# Cob(I)yrinic acid a c-diamide adenosyltransferase mitochondrial isoform X1 (Mmab), Mesocricetus auratus [A0A1U7R429]

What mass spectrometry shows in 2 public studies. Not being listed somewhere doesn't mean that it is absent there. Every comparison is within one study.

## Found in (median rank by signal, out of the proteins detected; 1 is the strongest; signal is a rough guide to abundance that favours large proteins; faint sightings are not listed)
* inferior colliculus; rank 1100 of 5000 (1 study)
* BHK-21 cells; rank 1400 of 7000 (1 study)

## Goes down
* 4 °C cold exposure vs 37 °C, in hamster BHK-21 fibroblast cells: 1.4x (n=4)